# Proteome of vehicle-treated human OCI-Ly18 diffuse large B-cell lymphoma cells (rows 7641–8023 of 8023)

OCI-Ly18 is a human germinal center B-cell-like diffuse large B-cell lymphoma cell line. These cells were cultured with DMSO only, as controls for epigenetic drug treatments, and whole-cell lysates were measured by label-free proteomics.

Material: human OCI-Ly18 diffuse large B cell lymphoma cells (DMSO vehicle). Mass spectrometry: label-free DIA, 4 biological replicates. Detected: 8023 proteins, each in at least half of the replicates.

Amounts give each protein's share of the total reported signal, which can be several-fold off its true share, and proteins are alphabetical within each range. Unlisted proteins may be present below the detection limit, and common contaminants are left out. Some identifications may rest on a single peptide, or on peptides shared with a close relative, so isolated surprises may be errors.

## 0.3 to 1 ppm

| symbol | accession | description |
| --- | --- | --- |
| AEN | Q8WTP8 | Apoptosis-enhancing nuclease |
| ANAPC15 | P60006 | Anaphase-promoting complex subunit 15 |
| APBA3 | O96018 | Amyloid-beta A4 precursor protein-binding family A member 3 |
| ASNSD1 | Q9NWL6 | Asparagine synthetase domain-containing protein 1 |
| BCLAF3 | A2AJT9 | BCLAF1 and THRAP3 family member 3 |
| BRWD1 | Q9NSI6 | Bromodomain and WD repeat-containing protein 1 |
| BTG2 | P78543 | Protein BTG2 |
| C6orf47 | O95873 | Uncharacterized protein C6orf47 |
| CDT1 | Q9H211 | DNA replication factor Cdt1 |
| COX16 | Q9P0S2 | Cytochrome c oxidase assembly protein COX16 homolog, mitochondrial |
| CPS1 | P31327 | Carbamoyl-phosphate synthase [ammonia], mitochondrial |
| CUL9 | Q8IWT3 | Cullin-9 |
| DALRD3 | Q5D0E6 | DALR anticodon-binding domain-containing protein 3 |
| DGAT1 | O75907 | Diacylglycerol O-acyltransferase 1 |
| DMRT2 | Q9Y5R5 | Doublesex- and mab-3-related transcription factor 2 |
| DNAJC15 | Q9Y5T4 | DnaJ homolog subfamily C member 15 |
| DOK1 | Q99704 | Docking protein 1 |
| DPYSL4 | O14531 | Dihydropyrimidinase-related protein 4 |
| ENPP5 | Q9UJA9 | Ectonucleotide pyrophosphatase/phosphodiesterase family member 5 |
| EPN3 | Q9H201 | Epsin-3 |
| EVI5 | O60447 | Ecotropic viral integration site 5 protein homolog |
| FAAH | O00519 | Fatty-acid amide hydrolase 1 |
| FAM171B | Q6P995 | Protein FAM171B |
| FAM219A | Q8IW50 | Protein FAM219A |
| FBXL15 | Q9H469 | F-box/LRR-repeat protein 15 |
| FBXW5 | Q969U6 | F-box/WD repeat-containing protein 5 |
| HSPA12A | O43301 | Heat shock 70 kDa protein 12A |
| IL18 | Q14116 | Interleukin-18 |
| IL6ST | P40189 | Interleukin-6 receptor subunit beta |
| IRF7 | Q92985 | Interferon regulatory factor 7 |
| KCTD17 | Q8N5Z5 | BTB/POZ domain-containing protein KCTD17 |
| LATS1 | O95835 | Serine/threonine-protein kinase LATS1 |
| LRRC28 | Q86X40 | Leucine-rich repeat-containing protein 28 |
| MBNL3 | Q9NUK0 | Muscleblind-like protein 3 |
| MSANTD4 | Q8NCY6 | Myb/SANT-like DNA-binding domain-containing protein 4 |
| MSANTD7 | A0A1W2PQ72 | Myb/SANT-like DNA-binding domain-containing protein 7 |
| NAA11 | Q9BSU3 | N-alpha-acetyltransferase 11 |
| NAT9 | Q9BTE0 | Alpha/beta-tubulin-N-acetyltransferase 9 |
| NCOA6 | Q14686 | Nuclear receptor coactivator 6 |
| NIPA1 | Q7RTP0 | Magnesium transporter NIPA1 |
| NSUN3 | Q9H649 | tRNA (cytosine(34)-C(5))-methyltransferase, mitochondrial |
| PABIR2 | Q7Z309 | PABIR family member 2 |
| PACS2 | Q86VP3 | Phosphofurin acidic cluster sorting protein 2 |
| PKIG | Q9Y2B9 | cAMP-dependent protein kinase inhibitor gamma |
| PLEKHB1 | Q9UF11 | Pleckstrin homology domain-containing family B member 1 |
| POMGNT1 | Q8WZA1 | Protein O-linked-mannose beta-1,2-N-acetylglucosaminyltransferase 1 |
| PRKD1 | Q15139 | Serine/threonine-protein kinase D1 |
| PRR3 | P79522 | Proline-rich protein 3 |
| Q6ZSR9 | Q6ZSR9 | Uncharacterized protein FLJ45252 |
| R3HDM4 | Q96D70 | R3H domain-containing protein 4 |
| RIMS3 | Q9UJD0 | Regulating synaptic membrane exocytosis protein 3 |
| RINL | Q6ZS11 | Ras and Rab interactor-like protein |
| RLIM | Q9NVW2 | E3 ubiquitin-protein ligase RLIM |
| RTEL1 | Q9NZ71 | Regulator of telomere elongation helicase 1 |
| SERPINE2 | P07093 | Glia-derived nexin |
| SETD5 | Q9C0A6 | Histone-lysine N-methyltransferase SETD5 |
| SEZ6L | Q9BYH1 | Seizure 6-like protein |
| SHB | Q15464 | SH2 domain-containing adapter protein B |
| SLC12A4 | Q9UP95 | Solute carrier family 12 member 4 |
| SMIM11 | P58511 | Small integral membrane protein 11 |
| SNAP25 | P60880 | Synaptosomal-associated protein 25 |
| SNRK | Q9NRH2 | SNF-related serine/threonine-protein kinase |
| SNTG1 | Q9NSN8 | Gamma-1-syntrophin |
| SOWAHD | A6NJG2 | Ankyrin repeat domain-containing protein SOWAHD |
| SSH1 | Q8WYL5 | Protein phosphatase Slingshot homolog 1 |
| STBD1 | O95210 | Starch-binding domain-containing protein 1 |
| TCTN3 | Q6NUS6 | Tectonic-3 |
| TFPT | P0C1Z6 | TCF3 fusion partner |
| THEM4 | Q5T1C6 | Acyl-coenzyme A thioesterase THEM4 |
| TIMM10B | Q9Y5J6 | Mitochondrial import inner membrane translocase subunit Tim10 B |
| TLR1 | Q15399 | Toll-like receptor 1 |
| TMEM127 | O75204 | Transmembrane protein 127 |
| TMEM161B | Q8NDZ6 | Transmembrane protein 161B |
| TOPORS | Q9NS56 | E3 ubiquitin-protein ligase Topors |
| TRAF3IP3 | Q9Y228 | TRAF3-interacting JNK-activating modulator |
| VWA5A | O00534 | von Willebrand factor A domain-containing protein 5A |
| WASL | O00401 | Actin nucleation-promoting factor WASL |
| ZBTB1 | Q9Y2K1 | Zinc finger and BTB domain-containing protein 1 |
| ZBTB39 | O15060 | Zinc finger and BTB domain-containing protein 39 |
| ZNF195 | O14628 | Zinc finger protein 195 |
| ZNF420 | Q8TAQ5 | Zinc finger protein 420 |
| ZNF532 | Q9HCE3 | Zinc finger protein 532 |
| ZNF611 | Q8N823 | Zinc finger protein 611 |
| ZNF627 | Q7L945 | Zinc finger protein 627 |
| ZNF91 | Q05481 | Zinc finger protein 91 |

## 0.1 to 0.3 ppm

| gene | accession | protein name |
| --- | --- | --- |
| AASDH | Q4L235 | Beta-alanine-activating enzyme |
| ABCD1 | P33897 | ATP-binding cassette sub-family D member 1 |
| ABITRAM | Q9NX38 | Protein Abitram |
| ADIPOR1 | Q96A54 | Adiponectin receptor protein 1 |
| AFG1L | Q8WV93 | AFG1-like ATPase |
| AKIRIN2 | Q53H80 | Akirin-2 |
| AMACR | Q9UHK6 | Alpha-methylacyl-CoA racemase |
| AMMECR1L | Q6DCA0 | AMMECR1-like protein |
| AMY2A/AMY1B/AMY1C/… | P04746 | Pancreatic alpha-amylase |
| ARAP2 | Q8WZ64 | Arf-GAP with Rho-GAP domain, ANK repeat and PH domain-containing protein 2 |
| ARHGAP21 | Q5T5U3 | Rho GTPase-activating protein 21 |
| ASB1 | Q9Y576 | Ankyrin repeat and SOCS box protein 1 |
| ASPHD2 | Q6ICH7 | Aspartate beta-hydroxylase domain-containing protein 2 |
| ATG14 | Q6ZNE5 | Beclin 1-associated autophagy-related key regulator |
| ATP13A2 | Q9NQ11 | Polyamine-transporting ATPase 13A2 |
| ATXN7L2 | Q5T6C5 | Ataxin-7-like protein 2 |
| AZI2 | Q9H6S1 | 5-azacytidine-induced protein 2 |
| B3GNTL1 | Q67FW5 | Queuosine-tRNA galactosyltransferase |
| BCDIN3D | Q7Z5W3 | RNA 5'-monophosphate methyltransferase |
| BDP1 | A6H8Y1 | Transcription factor TFIIIB component B'' homolog |
| BEND4 | Q6ZU67 | BEN domain-containing protein 4 |
| BICRAL | Q6AI39 | BRD4-interacting chromatin-remodeling complex-associated protein-like |
| BLTP1 | Q2LD37 | Bridge-like lipid transfer protein family member 1 |
| BRPF3 | Q9ULD4 | Bromodomain and PHD finger-containing protein 3 |
| BTN2A1 | Q7KYR7 | Butyrophilin subfamily 2 member A1 |
| BTN3A2 | P78410 | Butyrophilin subfamily 3 member A2 |
| C1GALT1 | Q9NS00 | Glycoprotein-N-acetylgalactosamine 3-beta-galactosyltransferase 1 |
| CADPS | Q9ULU8 | Calcium-dependent secretion activator 1 |
| CCHCR1 | Q8TD31 | Coiled-coil alpha-helical rod protein 1 |
| CCNQ | Q8N1B3 | Cyclin-Q |
| CDC42SE2 | Q9NRR3 | CDC42 small effector protein 2 |
| CEP104 | O60308 | Centrosomal protein of 104 kDa |
| CEP57L1 | Q8IYX8 | Centrosomal protein CEP57L1 |
| CHPT1 | Q8WUD6 | Cholinephosphotransferase 1 |
| COMMD6 | Q7Z4G1 | COMM domain-containing protein 6 |
| CORO2B | Q9UQ03 | Coronin-2B |
| CST3 | P01034 | Cystatin-C |
| CTC1 | Q2NKJ3 | CST complex subunit CTC1 |
| CYBRD1 | Q53TN4 | Plasma membrane ascorbate-dependent reductase CYBRD1 |
| DCBLD2 | Q96PD2 | Discoidin, CUB and LCCL domain-containing protein 2 |
| DCLRE1B | Q9H816 | 5' exonuclease Apollo |
| DEAF1 | O75398 | Deformed epidermal autoregulatory factor 1 homolog |
| DLGAP4 | Q9Y2H0 | Disks large-associated protein 4 |
| DOLK | Q9UPQ8 | Dolichol kinase |
| DOP1A | Q5JWR5 | Protein DOP1A |
| DPF1 | Q92782 | Zinc finger protein neuro-d4 |
| DPP10 | Q8N608 | Inactive dipeptidyl peptidase 10 |
| DSE | Q9UL01 | Dermatan-sulfate epimerase |
| DTX3 | Q8N9I9 | Probable E3 ubiquitin-protein ligase DTX3 |
| ELOVL5 | Q9NYP7 | Very long chain fatty acid elongase 5 |
| EPOP | A6NHQ4 | Elongin BC and Polycomb repressive complex 2-associated protein |
| ETV3 | P41162 | ETS translocation variant 3 |
| FAM200C | Q8IZ13 | Protein FAM200C |
| FANCE | Q9HB96 | Fanconi anemia group E protein |
| FANCF | Q9NPI8 | Fanconi anemia group F protein |
| FASTK | Q14296 | Fas-activated serine/threonine kinase |
| FBXO4 | Q9UKT5 | F-box only protein 4 |
| FBXO6 | Q9NRD1 | F-box only protein 6 |
| FGFR1 | P11362 | Fibroblast growth factor receptor 1 |
| FKBP1B | P68106 | Peptidyl-prolyl cis-trans isomerase FKBP1B |
| FPGT | O14772 | Fucose-1-phosphate guanylyltransferase |
| GABARAPL1 | Q9H0R8 | Gamma-aminobutyric acid receptor-associated protein-like 1 |
| GANC | Q8TET4 | Neutral alpha-glucosidase C |
| GFER | P55789 | FAD-linked sulfhydryl oxidase ALR |
| GGNBP2 | Q9H3C7 | Gametogenetin-binding protein 2 |
| GLI3 | P10071 | Transcriptional activator GLI3 |
| GNAQ | P50148 | Guanine nucleotide-binding protein G(q) subunit alpha |
| GPANK1 | O95872 | G patch domain and ankyrin repeat-containing protein 1 |
| GPATCH2L | Q9NWQ4 | G patch domain-containing protein 2-like |
| GPBP1L1 | Q9HC44 | Vasculin-like protein 1 |
| GPR18 | Q14330 | N-arachidonyl glycine receptor |
| GYPC | P04921 | Glycophorin-C |
| HENMT1 | Q5T8I9 | Small RNA 2'-O-methyltransferase |
| HIVEP2 | P31629 | Transcription factor HIVEP2 |
| HOMEZ | Q8IX15 | Homeobox and leucine zipper protein Homez |
| HPGD | P15428 | 15-hydroxyprostaglandin dehydrogenase [NAD(+)] |
| IDUA | P35475 | Alpha-L-iduronidase |
| INSIG2 | Q9Y5U4 | Insulin-induced gene 2 protein |
| INTS6L | Q5JSJ4 | Integrator complex subunit 6-like |
| IPMK | Q8NFU5 | Inositol polyphosphate multikinase |
| KDM5B | Q9UGL1 | Lysine-specific demethylase 5B |
| KIF7 | Q2M1P5 | Kinesin-like protein KIF7 |
| KLHL12 | Q53G59 | Kelch-like protein 12 |
| KLHL25 | Q9H0H3 | Kelch-like protein 25 |
| KLHL42 | Q9P2K6 | Kelch-like protein 42 |
| KMT5B | Q4FZB7 | Histone-lysine N-methyltransferase KMT5B |
| LBH | Q53QV2 | Protein LBH |
| LNX1 | Q8TBB1 | E3 ubiquitin-protein ligase LNX |
| MAB21L2/MAB21L1 | Q9Y586 | Protein mab-21-like 2 |
| MACC1 | Q6ZN28 | Metastasis-associated in colon cancer protein 1 |
| MARCHF3 | Q86UD3 | E3 ubiquitin-protein ligase MARCHF3 |
| MARCHF7 | Q9H992 | E3 ubiquitin-protein ligase MARCHF7 |
| MCOLN1 | Q9GZU1 | Mucolipin-1 |
| MDFIC | Q9P1T7 | MyoD family inhibitor domain-containing protein |
| MED31 | Q9Y3C7 | Mediator of RNA polymerase II transcription subunit 31 |
| MFHAS1 | Q9Y4C4 | Malignant fibrous histiocytoma-amplified sequence 1 |
| MIB2 | Q96AX9 | E3 ubiquitin-protein ligase MIB2 |
| MIIP | Q5JXC2 | Migration and invasion-inhibitory protein |
| MINDY1 | Q8N5J2 | Ubiquitin carboxyl-terminal hydrolase MINDY-1 |
| MTARC2 | Q969Z3 | Mitochondrial amidoxime reducing component 2 |
| MTSS1 | O43312 | Protein MTSS 1 |
| MTX3 | Q5HYI7 | Metaxin-3 |
| MVB12B | Q9H7P6 | Multivesicular body subunit 12B |
| NEIL2 | Q969S2 | Endonuclease 8-like 2 |
| NPHP4 | O75161 | Nephrocystin-4 |
| NPL | Q9BXD5 | N-acetylneuraminate lyase |
| OCLN | Q16625 | Occludin |
| OSBPL10 | Q9BXB5 | Oxysterol-binding protein-related protein 10 |
| P4HTM | Q9NXG6 | Transmembrane prolyl 4-hydroxylase |
| PAGR1 | Q9BTK6 | PAXIP1-associated glutamate-rich protein 1 |
| PALB2 | Q86YC2 | Partner and localizer of BRCA2 |
| PANK3 | Q9H999 | Pantothenate kinase 3 |
| PDP2 | Q9P2J9 | [Pyruvate dehydrogenase [acetyl-transferring]]-phosphatase 2, mitochondrial |
| PEAK1 | Q9H792 | Inactive tyrosine-protein kinase PEAK1 |
| PER3 | P56645 | Period circadian protein homolog 3 |
| PGLYRP2 | Q96PD5 | N-acetylmuramoyl-L-alanine amidase |
| PICK1 | Q9NRD5 | PRKCA-binding protein |
| PIK3IP1 | Q96FE7 | Phosphoinositide-3-kinase-interacting protein 1 |
| PIK3R2 | O00459 | Phosphatidylinositol 3-kinase regulatory subunit beta |
| PMM1 | Q92871 | Phosphomannomutase 1 |
| PNMA1 | Q8ND90 | Paraneoplastic antigen Ma1 |
| POMT1 | Q9Y6A1 | Protein O-mannosyl-transferase 1 |
| PPP1R35 | Q8TAP8 | Protein phosphatase 1 regulatory subunit 35 |
| PPP2R3C | Q969Q6 | Serine/threonine-protein phosphatase 2A regulatory subunit B'' subunit gamma |
| PRKX/PRKY | P51817 | cAMP-dependent protein kinase catalytic subunit PRKX |
| R3HDM2 | Q9Y2K5 | R3H domain-containing protein 2 |
| RAP2A | P10114 | Ras-related protein Rap-2a |
| RAPGEF2 | Q9Y4G8 | Rap guanine nucleotide exchange factor 2 |
| RGL2 | O15211 | Ral guanine nucleotide dissociation stimulator-like 2 |
| RWDD2A | Q9UIY3 | RWD domain-containing protein 2A |
| SALL2 | Q9Y467 | Sal-like protein 2 |
| SAMD9L | Q8IVG5 | Sterile alpha motif domain-containing protein 9-like |
| SAV1 | Q9H4B6 | Protein salvador homolog 1 |
| SCMH1 | Q96GD3 | Polycomb protein SCMH1 |
| SELENON | Q9NZV5 | Selenoprotein N |
| SESN3 | P58005 | Sestrin-3 |
| SGSH | P51688 | N-sulphoglucosamine sulphohydrolase |
| SHROOM1 | Q2M3G4 | Protein Shroom1 |
| SHROOM3 | Q8TF72 | Protein Shroom3 |
| SIX4 | Q9UIU6 | Homeobox protein SIX4 |
| SLC16A13 | Q7RTY0 | Monocarboxylate transporter 13 |
| SLC16A7 | O60669 | Monocarboxylate transporter 2 |
| SLC18B1 | Q6NT16 | MFS-type transporter SLC18B1 |
| SLC25A16 | P16260 | Solute carrier family 25 member 16 |
| SLC38A10 | Q9HBR0 | Solute carrier family 38 member 10 |
| SLC46A1 | Q96NT5 | Proton-coupled folate transporter |
| SLC8B1 | Q6J4K2 | Mitochondrial sodium/calcium exchanger protein |
| SLC9B2 | Q86UD5 | Sodium/hydrogen exchanger 9B2 |
| SLF1 | Q9BQI6 | SMC5-SMC6 complex localization factor protein 1 |
| SMIM20 | Q8N5G0 | Small integral membrane protein 20 |
| SNAPC3 | Q92966 | snRNA-activating protein complex subunit 3 |
| SNX22 | Q96L94 | Sorting nexin-22 |
| SORBS1 | Q9BX66 | Sorbin and SH3 domain-containing protein 1 |
| SPA17 | Q15506 | Sperm surface protein Sp17 |
| SPATA2L | Q8IUW3 | Spermatogenesis-associated protein 2-like protein |
| STK36 | Q9NRP7 | Serine/threonine-protein kinase 36 |
| STN1 | Q9H668 | CST complex subunit STN1 |
| SYNGR3 | O43761 | Synaptogyrin-3 |
| TAB3 | Q8N5C8 | TGF-beta-activated kinase 1 and MAP3K7-binding protein 3 |
| TANK | Q92844 | TRAF family member-associated NF-kappa-B activator |
| TCF19 | Q9Y242 | Transcription factor 19 |
| TCP11L2 | Q8N4U5 | T-complex protein 11-like protein 2 |
| TMCO4 | Q5TGY1 | Transmembrane and coiled-coil domain-containing protein 4 |
| TMEM115 | Q12893 | Transmembrane protein 115 |
| TMEM238 | C9JI98 | Transmembrane protein 238 |
| TMEM242 | Q9NWH2 | Transmembrane protein 242 |
| TOB2 | Q14106 | Protein Tob2 |
| TPST1 | O60507 | Protein-tyrosine sulfotransferase 1 |
| TRAF3IP1 | Q8TDR0 | TRAF3-interacting protein 1 |
| TRAF7 | Q6Q0C0 | E3 ubiquitin-protein ligase TRAF7 |
| TRIM13 | O60858 | E3 ubiquitin-protein ligase TRIM13 |
| TRIM34 | Q9BYJ4 | E3 ubiquitin-protein ligase TRIM34 |
| TRIM37 | O94972 | E3 ubiquitin-protein ligase TRIM37 |
| TSC22D1 | Q15714 | TSC22 domain family protein 1 |
| TTC12 | Q9H892 | Tetratricopeptide repeat protein 12 |
| TTC3 | P53804 | E3 ubiquitin-protein ligase TTC3 |
| TTC8 | Q8TAM2 | Tetratricopeptide repeat protein 8 |
| TTLL5 | Q6EMB2 | Tubulin polyglutamylase TTLL5 |
| ULBP2 | Q9BZM5 | UL16-binding protein 2 |
| UNKL | Q9H9P5 | Putative E3 ubiquitin-protein ligase UNKL |
| UQCC3 | Q6UW78 | Ubiquinol-cytochrome-c reductase complex assembly factor 3 |
| WDR53 | Q7Z5U6 | WD repeat-containing protein 53 |
| WHR1 | P49842 | Winged helix repair factor 1 |
| WIPF2 | Q8TF74 | WAS/WASL-interacting protein family member 2 |
| ZBTB5 | O15062 | Zinc finger and BTB domain-containing protein 5 |
| ZDHHC12 | Q96GR4 | Palmitoyltransferase ZDHHC12 |
| ZMAT5 | Q9UDW3 | Zinc finger matrin-type protein 5 |
| ZMYND11 | Q15326 | Zinc finger MYND domain-containing protein 11 |
| ZNF100 | Q8IYN0 | Zinc finger protein 100 |
| ZNF160 | Q9HCG1 | Zinc finger protein 160 |
| ZNF212 | Q9UDV6 | Zinc finger protein 212 |
| ZNF219 | Q9P2Y4 | Zinc finger protein 219 |
| ZNF277 | Q9NRM2 | Zinc finger protein 277 |
| ZNF354A | O60765 | Zinc finger protein 354A |
| ZNF397 | Q8NF99 | Zinc finger protein 397 |
| ZNF410 | Q86VK4 | Zinc finger protein 410 |
| ZNF516 | Q92618 | Zinc finger protein 516 |
| ZNF652 | Q9Y2D9 | Zinc finger protein 652 |
| ZNF708 | P17019 | Zinc finger protein 708 |

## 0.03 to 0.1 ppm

| gene | accession | description |
| --- | --- | --- |
| ABCA3 | Q99758 | Phospholipid-transporting ATPase ABCA3 |
| ABHD4 | Q8TB40 | (Lyso)-N-acylphosphatidylethanolamine lipase |
| ALKAL2 | Q6UX46 | ALK and LTK ligand 2 |
| ANKRD12 | Q6UB98 | Ankyrin repeat domain-containing protein 12 |
| AP1M2 | Q9Y6Q5 | AP-1 complex subunit mu-2 |
| AREL1 | O15033 | Apoptosis-resistant E3 ubiquitin protein ligase 1 |
| ARHGAP44 | Q17R89 | Rho GTPase-activating protein 44 |
| BBC3 | Q9BXH1 | Bcl-2-binding component 3, isoforms 1/2 |
| BICC1 | Q9H694 | Protein bicaudal C homolog 1 |
| CASP10 | Q92851 | Caspase-10 |
| CCNE1 | P24864 | G1/S-specific cyclin-E1 |
| CECR2 | Q9BXF3 | Chromatin remodeling regulator CECR2 |
| CEND1 | Q8N111 | Cell cycle exit and neuronal differentiation protein 1 |
| CIBAR1 | A1XBS5 | CBY1-interacting BAR domain-containing protein 1 |
| CP | P00450 | Ceruloplasmin |
| CSF2RB | P32927 | Cytokine receptor common subunit beta |
| DCAF15 | Q66K64 | DDB1- and CUL4-associated factor 15 |
| DHRSX | Q8N5I4 | Polyprenol dehydrogenase |
| DISC1 | Q9NRI5 | Disrupted in schizophrenia 1 protein |
| DNAJB5 | O75953 | DnaJ homolog subfamily B member 5 |
| DTX4 | Q9Y2E6 | E3 ubiquitin-protein ligase DTX4 |
| EEIG2 | Q5T8I3 | EEIG family member 2 |
| EML5 | Q05BV3 | Echinoderm microtubule-associated protein-like 5 |
| ENTPD5 | O75356 | Nucleoside diphosphate phosphatase ENTPD5 |
| FAM117A | Q9C073 | Protein FAM117A |
| FAM221A | A4D161 | Protein FAM221A |
| FAM222B | Q8WU58 | Protein FAM222B |
| GLI4 | P10075 | Zinc finger protein GLI4 |
| HGSNAT | Q68CP4 | Heparan-alpha-glucosaminide N-acetyltransferase |
| IGHD | P01880 | Immunoglobulin heavy constant delta |
| KCTD1 | Q719H9 | BTB/POZ domain-containing protein KCTD1 |
| KDM6A | O15550 | Lysine-specific demethylase 6A |
| KIAA0753 | Q2KHM9 | Protein moonraker |
| KIAA1586 | Q9HCI6 | E3 SUMO-protein ligase KIAA1586 |
| LTBP1 | Q14766 | Latent-transforming growth factor beta-binding protein 1 |
| MAGED4 | Q96JG8 | Melanoma-associated antigen D4 |
| MBD6 | Q96DN6 | Methyl-CpG-binding domain protein 6 |
| MDM2 | Q00987 | E3 ubiquitin-protein ligase Mdm2 |
| MFSD8 | Q8NHS3 | Major facilitator superfamily domain-containing protein 8 |
| MGAT3 | Q09327 | Beta-1,4-mannosyl-glycoprotein 4-beta-N-acetylglucosaminyltransferase |
| MIEF2 | Q96C03 | Mitochondrial dynamics protein MID49 |
| MKNK2 | Q9HBH9 | MAP kinase-interacting serine/threonine-protein kinase 2 |
| MLH3 | Q9UHC1 | DNA mismatch repair protein Mlh3 |
| MSRB2 | Q9Y3D2 | Methionine-R-sulfoxide reductase B2, mitochondrial |
| MT-CYB | P00156 | Cytochrome b |
| MT-ND3 | P03897 | NADH-ubiquinone oxidoreductase chain 3 |
| NAIF1 | Q69YI7 | Nuclear apoptosis-inducing factor 1 |
| NEK2 | P51955 | Serine/threonine-protein kinase Nek2 |
| OAS3 | Q9Y6K5 | 2'-5'-oligoadenylate synthase 3 |
| PHYKPL | Q8IUZ5 | 5-phosphohydroxy-L-lysine phospho-lyase |
| PIDD1 | Q9HB75 | p53-induced death domain-containing protein 1 |
| PJA1 | Q8NG27 | E3 ubiquitin-protein ligase Praja-1 |
| PRKAG2 | Q9UGJ0 | 5'-AMP-activated protein kinase subunit gamma-2 |
| RXYLT1 | Q9Y2B1 | Ribitol-5-phosphate xylosyltransferase 1 |
| SMIM7 | Q9BQ49 | Small integral membrane protein 7 |
| SMPD1 | P17405 | Sphingomyelin phosphodiesterase |
| SPPL3 | Q8TCT6 | Signal peptide peptidase-like 3 |
| SSX2IP | Q9Y2D8 | Afadin- and alpha-actinin-binding protein |
| STXBP4 | Q6ZWJ1 | Syntaxin-binding protein 4 |
| SVIL | O95425 | Supervillin |
| TMEM106A | Q96A25 | Transmembrane protein 106A |
| TMEM183A | Q8IXX5 | Transmembrane protein 183A |
| TRERF1 | Q96PN7 | Transcriptional-regulating factor 1 |
| UBE2E3 | Q969T4 | Ubiquitin-conjugating enzyme E2 E3 |
| UBXN8 | O00124 | UBX domain-containing protein 8 |
| UMAD1 | C9J7I0 | UBAP1-MVB12-associated (UMA)-domain containing protein 1 |
| ZMAT3 | Q9HA38 | Zinc finger matrin-type protein 3 |
| ZNF174 | Q15697 | Zinc finger protein 174 |
| ZNF202 | O95125 | Zinc finger protein 202 |
| ZNF239 | Q16600 | Zinc finger protein 239 |
| ZNF395 | Q9H8N7 | Zinc finger protein 395 |
| ZNF597 | Q96LX8 | Zinc finger protein 597 |
| ZNF684/ZNF382 | Q5T5D7 | Zinc finger protein 684 |
| ZNF711 | Q9Y462 | Zinc finger protein 711 |

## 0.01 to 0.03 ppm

| symbol | accession | protein |
| --- | --- | --- |
| ALDOB | P05062 | Fructose-bisphosphate aldolase B |
| AMER1 | Q5JTC6 | APC membrane recruitment protein 1 |
| C22orf39 | Q6P5X5 | Synaptic plasticity regulator PANTS |
| CCDC126 | Q96EE4 | Coiled-coil domain-containing protein 126 |
| CDC42BPG | Q6DT37 | Serine/threonine-protein kinase MRCK gamma |
| CRAMP1 | Q96RY5 | Protein cramped-like |
| DSTYK | Q6XUX3 | Dual serine/threonine and tyrosine protein kinase |
| ELF4 | Q99607 | ETS-related transcription factor Elf-4 |
| FBF1 | Q8TES7 | Fas-binding factor 1 |
| FBXL17 | Q9UF56 | F-box/LRR-repeat protein 17 |
| GCNT1 | Q02742 | Beta-1,3-galactosyl-O-glycosyl-glycoprotein beta-1,6-N-acetylglucosaminyltransferase |
| LMF1 | Q96S06 | Lipase maturation factor 1 |
| LRFN1 | Q9P244 | Leucine-rich repeat and fibronectin type III domain-containing protein 1 |
| MAN1C1 | Q9NR34 | Mannosyl-oligosaccharide 1,2-alpha-mannosidase IC |
| MFSD14A | Q96MC6 | Hippocampus abundant transcript 1 protein |
| MIDN | Q504T8 | Midnolin |
| OTUD1 | Q5VV17 | OTU domain-containing protein 1 |
| SPRY2 | O43597 | Protein sprouty homolog 2 |
| TENT4A | Q5XG87 | Terminal nucleotidyltransferase 4A |
| ZNF521 | Q96K83 | Zinc finger protein 521 |
| ZNF600 | Q6ZNG1 | Zinc finger protein 600 |

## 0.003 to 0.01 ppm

| symbol | accession | protein |
| --- | --- | --- |
| ARL17A | Q8IVW1 | ADP-ribosylation factor-like protein 17 |
| LYST | Q99698 | Lysosomal-trafficking regulator |
| SLC36A1 | Q7Z2H8 | Proton-coupled amino acid transporter 1 |
| ZNF688 | P0C7X2 | Zinc finger protein 688 |